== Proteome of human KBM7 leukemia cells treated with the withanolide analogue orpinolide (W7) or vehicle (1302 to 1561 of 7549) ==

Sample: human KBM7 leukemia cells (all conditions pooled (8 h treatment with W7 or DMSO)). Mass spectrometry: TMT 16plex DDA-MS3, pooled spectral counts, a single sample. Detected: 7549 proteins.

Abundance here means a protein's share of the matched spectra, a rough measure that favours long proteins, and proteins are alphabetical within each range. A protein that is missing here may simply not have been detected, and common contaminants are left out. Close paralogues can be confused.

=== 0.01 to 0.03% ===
Multidrug resistance-associated protein 1 (ABCC1)
Complex I assembly factor ACAD9, mitochondrial (ACAD9)
Arf-GAP with coiled-coil, ANK repeat and PH domain-containing protein 2 (ACAP2)
Fatty acid CoA ligase Acsl3 (ACSL3)
ATPase family gene 2 protein homolog A (AFG2A)
Protein argonaute-2 (AGO2)
S-adenosylhomocysteine hydrolase-like protein 1 (AHCYL1)
A-kinase anchor protein 8-like (AKAP8L)
Aldo-keto reductase family 1 member B1 (AKR1B1)
AMP deaminase 2 (AMPD2)
Annexin A2 (ANXA2)
Acylamino-acid-releasing enzyme (APEH)
Amyloid beta precursor like protein 2 (APLP2)
Arf-GAP with Rho-GAP domain, ANK repeat and PH domain-containing protein 1 (ARAP1)
ADP-ribosylation factor GTPase-activating protein 2 (ARFGAP2)
Rho GTPase-activating protein 15 (ARHGAP15)
AT-rich interactive domain-containing protein 1B (ARID1B)
AT-rich interactive domain-containing protein 4B (ARID4B)
Actin-related protein 2/3 complex subunit 5 (ARPC5)
Set1/Ash2 histone methyltransferase complex subunit ASH2 (ASH2L)
Asparagine synthetase [glutamine-hydrolyzing] (ASNS)
ATPase family AAA domain-containing protein 5 (ATAD5)
Sarcoplasmic/endoplasmic reticulum calcium ATPase 3 (ATP2A3)
V-type proton ATPase subunit H (ATP6V1H)
Ataxin-2 (ATXN2)
Bromodomain adjacent to zinc finger domain protein 2A (BAZ2A)
Branched-chain-amino-acid aminotransferase, cytosolic (BCAT1)
Bromodomain-containing protein 7 (BRD7)
TATA-binding protein-associated factor 172 (BTAF1)
Splicing factor C9orf78 (C9orf78)
E3 ubiquitin-protein ligase CBL (CBL)
Cystathionine beta-synthase (CBS)
Coiled-coil domain-containing protein 124 (CCDC124)
Coiled-coil domain-containing protein 6 (CCDC6)
Coiled-coil domain-containing protein 93 (CCDC93)
CDK5 regulatory subunit-associated protein 2 (CDK5RAP2)
CCAAT/enhancer-binding protein zeta (CEBPZ)
Centrosomal protein of 192 kDa (CEP192)
Ceramide transfer protein (CERT1)
Chromatin assembly factor 1 subunit A (CHAF1A)
Chromosome alignment-maintaining phosphoprotein 1 (CHAMP1)
MICOS complex subunit MIC19 (CHCHD3)
Anamorsin (CIAPIN1)
CAP-Gly domain-containing linker protein 2 (CLIP2)
Calponin-2 (CNN2)
Coronin-1B (CORO1B)
Cytochrome c oxidase subunit 4 isoform 1, mitochondrial (COX4I1)
Cytochrome c oxidase subunit 6B1 (COX6B1)
Carnitine O-palmitoyltransferase 2, mitochondrial (CPT2)
CREB-binding protein (CREBBP)
Casein kinase II subunit alpha (CSNK2A1)
RNA polymerase II subunit A C-terminal domain phosphatase (CTDP1)
RNA polymerase-associated protein CTR9 homolog (CTR9)
Cullin-2 (CUL2)
Drebrin-like protein (DBNL)
m7GpppX diphosphatase (DCPS)
L-xylulose reductase (DCXR)
Probable ATP-dependent RNA helicase DDX20 (DDX20)
ATP-dependent RNA helicase DDX54 (DDX54)
Differentially expressed in FDCP 6 homolog (DEF6)
Disco-interacting protein 2 homolog B (DIP2B)
DnaJ homolog subfamily B member 11 (DNAJB11)
DnaJ homolog subfamily C member 2 (DNAJC2)
DnaJ homolog subfamily C member 3 (DNAJC3)
Cytoplasmic dynein 1 intermediate chain 2 (DYNC1I2)
Cytoplasmic dynein 1 light intermediate chain 1 (DYNC1LI1)
Probable rRNA-processing protein EBP2 (EBNA1BP2)
Elongation factor 1-beta (EEF1B2)
EH domain-binding protein 1-like protein 1 (EHBP1L1)
eIF-2-alpha kinase GCN2 (EIF2AK4)
Elongator complex protein 1 (ELP1)
ER membrane protein complex subunit 1 (EMC1)
EMILIN-1 (EMILIN1)
Echinoderm microtubule-associated protein-like 4 (EML4)
E1A-binding protein p400 (EP400)
Erlin-2 (ERLIN2)
Extended synaptotagmin-2 (ESYT2)
Fumarylacetoacetase (FAH)
Protein FAM98B (FAM98B)
Farnesyl pyrophosphate synthase (FDPS)
FH1/FH2 domain-containing protein 1 (FHOD1)
Peptidyl-prolyl cis-trans isomerase FKBP3 (FKBP3)
Fibronectin type-III domain-containing protein 3A (FNDC3A)
FYVE and coiled-coil domain-containing protein 1 (FYCO1)
Galactokinase (GALK1)
Lactoylglutathione lyase (GLO1)
Nucleolar GTP-binding protein 2 (GNL2)
Golgi integral membrane protein 4 (GOLIM4)
G patch domain-containing protein 4 (GPATCH4)
Gephyrin (GPHN)
Glutathione S-transferase omega-1 (GSTO1)
Very-long-chain (3R)-3-hydroxyacyl-CoA dehydratase 3 (HACD3)
Hydroxyacyl-coenzyme A dehydrogenase, mitochondrial (HADH)
Histidine--tRNA ligase, cytoplasmic (HARS1)
Probable E3 ubiquitin-protein ligase HECTD4 (HECTD4)
Lymphoid-specific helicase (HELLS)
Probable helicase with zinc finger domain (HELZ)
Protein Hook homolog 3 (HOOK3)
Hsp70-binding protein 1 (HSPBP1)
Isocitrate dehydrogenase [NAD] subunit alpha, mitochondrial (IDH3A)
Insulin-like growth factor 2 mRNA-binding protein 2 (IGF2BP2)
Integrator complex subunit 13 (INTS13)
Inositol 1,4,5-trisphosphate-gated calcium channel ITPR3 (ITPR3)
Kinesin-like protein KIF13B (KIF13B)
Outer kinetochore KNL1 complex subunit KNL1 (KNL1)
Importin subunit alpha-3 (KPNA4)
Keratin, type I cytoskeletal 18 (KRT18)
Laminin subunit gamma-1 (LAMC1)
La-related protein 7 (LARP7)
Vesicular integral-membrane protein VIP36 (LMAN2)
Leucine-rich repeat-containing protein 47 (LRRC47)
Protein LSM14 homolog B (LSM14B)
Melanoma-associated antigen D2 (MAGED2)
Dual specificity mitogen-activated protein kinase kinase 1 (MAP2K1)
Mediator of RNA polymerase II transcription subunit 1 (MED1)
[F-actin]-monooxygenase MICAL3 (MICAL3)
DNA mismatch repair protein Mlh1 (MLH1)
Mannosyl-oligosaccharide glucosidase (MOGS)
Small ribosomal subunit protein uS9m (MRPS9)
mRNA turnover protein 4 homolog (MRTO4)
DNA mismatch repair protein Msh3 (MSH3)
Unconventional myosin-Ib (MYO1B)
Nicotinamide phosphoribosyltransferase (NAMPT)
Condensin-2 complex subunit D3 (NCAPD3)
Kinetochore protein NDC80 homolog (NDC80)
NADH dehydrogenase [ubiquinone] iron-sulfur protein 2, mitochondrial (NDUFS2)
Nuclear factor NF-kappa-B p105 subunit (NFKB1)
Protein Niban 2 (NIBAN2)
Neurolysin, mitochondrial (NLN)
NACHT, LRR and PYD domains-containing protein 2 (NLRP2)
Nucleolar protein 6 (NOL6)
Nardilysin (NRDC)
Histone-lysine N-methyltransferase NSD3 (NSD3)
Nuclear speckle splicing regulatory protein 1 (NSRP1)
FMR1-interacting protein NUFIP2 (NUFIP2)
Nucleoporin p54 (NUP54)
Nucleolar and spindle-associated protein 1 (NUSAP1)
Oxysterol-binding protein-related protein 8 (OSBPL8)
Polyadenylate-binding protein 2 (PABPN1)
Bifunctional 3'-phosphoadenosine 5'-phosphosulfate synthase 1 (PAPSS1)
Protein mono-ADP-ribosyltransferase PARP14 (PARP14)
Pyruvate carboxylase, mitochondrial (PC)
Pre-mRNA cleavage complex 2 protein Pcf11 (PCF11)
Sister chromatid cohesion protein PDS5 homolog B (PDS5B)
Membrane-associated progesterone receptor component 2 (PGRMC2)
1-phosphatidylinositol 3-phosphate 5-kinase (PIKFYVE)
Serine/threonine-protein kinase N1 (PKN1)
Pleiotropic regulator 1 (PLRG1)
Plexin-B2 (PLXNB2)
Pogo transposable element with ZNF domain (POGZ)
DNA-directed RNA polymerase I subunit RPA34 (POLR1G)
Liprin-beta-1 (PPFIBP1)
Peptidyl-prolyl cis-trans isomerase F, mitochondrial (PPIF)
Peptidyl-prolyl cis-trans isomerase-like 4 (PPIL4)
Serine/threonine-protein phosphatase 2A 56 kDa regulatory subunit delta isoform (PPP2R5D)
Serine/threonine-protein phosphatase 4 regulatory subunit 2 (PPP4R2)
Peptidylprolyl isomerase domain and WD repeat-containing protein 1 (PPWD1)
Protein kinase C beta type (PRKCB)
Proteasome subunit beta type-1 (PSMB1)
Proteasome subunit beta type-8 (PSMB8)
Pyrroline-5-carboxylate reductase 1, mitochondrial (PYCR1)
Ras-related protein Rab-14 (RAB14)
Ras-related protein Rab-21 (RAB21)
Rab3 GTPase-activating protein non-catalytic subunit (RAB3GAP2)
Ras-related protein Rab-6A (RAB6A)
Rab-like protein 6 (RABL6)
Rap guanine nucleotide exchange factor 6 (RAPGEF6)
RNA-binding protein 15 (RBM15)
RNA-binding protein 26 (RBM26)
RNA-binding protein 3 (RBM3)
RNA-binding protein 8A (RBM8A)
Oligoribonuclease, mitochondrial (REXO2)
Replication factor C subunit 5 (RFC5)
Raftlin (RFTN1)
RNA-binding protein RO60 (RO60)
Large ribosomal subunit protein eL36 (RPL36)
Regulation of nuclear pre-mRNA domain-containing protein 2 (RPRD2)
Small ribosomal subunit protein uS19 (RPS15)
Small ribosomal subunit protein eS21 (RPS21)
Ribosomal RNA processing protein 1 homolog A (RRP1)
RUN and FYVE domain-containing protein 1 (RUFY1)
Deoxynucleoside triphosphate triphosphohydrolase SAMHD1 (SAMHD1)
Myotubularin-related protein 5 (SBF1)
SR-related and CTD-associated factor 4 (SCAF4)
Sex comb on midleg-like protein 2 (SCML2)
Sterol carrier protein 2 (SCP2)
Succinate dehydrogenase [ubiquinone] iron-sulfur subunit, mitochondrial (SDHB)
Protein transport protein Sec23B (SEC23B)
Translocation protein SEC62 (SEC62)
Nucleoporin SEH1 (SEH1L)
Septin-9 (SEPTIN9)
Serpin B6 (SERPINB6)
Histone-lysine N-methyltransferase SETD1A (SETD1A)
Small glutamine-rich tetratricopeptide repeat-containing protein alpha (SGTA)
Adapter SH3BGRL (SH3BGRL)
Superkiller complex protein 8 (SKIC8)
S-phase kinase-associated protein 1 (SKP1)
Spermine synthase (SMS)
Small nuclear ribonucleoprotein-associated proteins B and B' (SNRPB)
Sorting nexin-2 (SNX2)
Sorting nexin-5 (SNX5)
Superoxide dismutase [Cu-Zn] (SOD1)
Helicase SRCAP (SRCAP)
SLIT-ROBO Rho GTPase-activating protein 2 (SRGAP2)
Signal recognition particle subunit SRP54 (SRP54)
Signal recognition particle receptor subunit beta (SRPRB)
Serine/arginine repetitive matrix protein 1 (SRRM1)
Cohesin subunit SA-1 (STAG1)
Serine/threonine-protein kinase 4 (STK4)
Striatin (STRN)
Succinate--CoA ligase [ADP-forming] subunit beta, mitochondrial (SUCLA2)
SUN domain-containing protein 2 (SUN2)
Surfeit locus protein 4 (SURF4)
Tyrosine-protein kinase SYK (SYK)
TAR DNA-binding protein 43 (TARDBP)
Protein TASOR 2 (TASOR2)
TBC1 domain family member 2B (TBC1D2B)
Serine/threonine-protein kinase TBK1 (TBK1)
F-box-like/WD repeat-containing protein TBL1XR1 (TBL1XR1)
Testin (TES)
Transcription factor A, mitochondrial (TFAM)
Trimethylguanosine synthase (TGS1)
THO complex subunit 1 (THOC1)
THUMP domain-containing protein 1 (THUMPD1)
Mitochondrial import inner membrane translocase subunit Tim13 (TIMM13)
Mitochondrial import inner membrane translocase subunit TIM44 (TIMM44)
Transmembrane emp24 domain-containing protein 2 (TMED2)
Tropomodulin-3 (TMOD3)
Thioredoxin-related transmembrane protein 1 (TMX1)
Trinucleotide repeat-containing gene 6B protein (TNRC6B)
Trafficking protein particle complex subunit 8 (TRAPPC8)
Transcription intermediary factor 1-alpha (TRIM24)
E3 ubiquitin-protein ligase TRIM33 (TRIM33)
Transcription termination factor 2 (TTF2)
Thioredoxin domain-containing protein 17 (TXNDC17)
NEDD8-activating enzyme E1 catalytic subunit (UBA3)
Ubiquitin-associated protein 2 (UBAP2)
Ubiquitin-conjugating enzyme E2 K (UBE2K)
Ubiquitin-conjugating enzyme E2 L3 (UBE2L3)
Uridine 5'-monophosphate synthase (UMPS)
Protein unc-13 homolog D (UNC13D)
Nucleolar pre-ribosomal-associated protein 1 (URB1)
Ubiquitin carboxyl-terminal hydrolase 11 (USP11)
Ubiquitin carboxyl-terminal hydrolase 3 (USP3)
Ubiquitin carboxyl-terminal hydrolase 39 (USP39)
U3 small nucleolar RNA-associated protein 18 homolog (UTP18)
U3 small nucleolar RNA-associated protein 6 homolog (UTP6)
Synaptic vesicle membrane protein VAT-1 homolog (VAT1)
Protein virilizer homolog (VIRMA)
Vacuolar protein sorting-associated protein 4B (VPS4B)
WD repeat-containing protein 43 (WDR43)
Methylosome protein WDR77 (WDR77)
Bifunctional 3'-5' exonuclease/ATP-dependent helicase WRN (WRN)
Xaa-Pro aminopeptidase 1 (XPNPEP1)
Zinc finger CCCH domain-containing protein 4 (ZC3H4)
Zinc finger C3H1 domain-containing protein (ZFC3H1)
Zinc finger MYM-type protein 4 (ZMYM4)
Zinc finger protein 292 (ZNF292)
E3 ubiquitin-protein ligase ZNF598 (ZNF598)
Zinc finger Ran-binding domain-containing protein 2 (ZRANB2)